## DHRS11 Dehydrogenase/reductase SDR family member 11 in Bos taurus

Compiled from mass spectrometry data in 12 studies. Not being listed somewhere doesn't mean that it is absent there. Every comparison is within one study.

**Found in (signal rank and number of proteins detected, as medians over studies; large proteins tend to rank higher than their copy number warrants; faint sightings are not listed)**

* liver [#230 of 720 (1 study)]
* rumen wall [#240 of 560 (1 study)]
* submandibular gland [#660 of 3100 (1 study)]
* kidney [#1100 of 5200 (1 study)]
* skeletal muscle [#500 of 940 (1 study)]
* sperm [#920 of 2500 (1 study)]
* blastocyst [#990 of 2300 (1 study)]
* rumen epithelium [#1700 of 3000 (1 study)]
* anterior pituitary [#2500 of 3800 (1 study)]
* arcuate nucleus [#2800 of 4300 (1 study)]
* testis [#2900 of 4400 (1 study)]

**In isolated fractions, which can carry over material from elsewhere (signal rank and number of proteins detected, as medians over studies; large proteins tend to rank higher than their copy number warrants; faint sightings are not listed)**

* ovarian cortex, decellularized extracellular matrix [#370 of 1900 (1 study)]
* oviduct, decellularized extracellular matrix [#500 of 2500 (1 study)]
* ovarian medulla, decellularized extracellular matrix [#500 of 2200 (1 study)]
* endometrium, decellularized extracellular matrix [#530 of 1900 (1 study)]

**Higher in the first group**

* conventional differentiation medium vs undifferentiated myoblasts in myoblast medium — primary bovine myoblast lines derived from skeletal muscle and expanded in culture — 1.5× (n=2)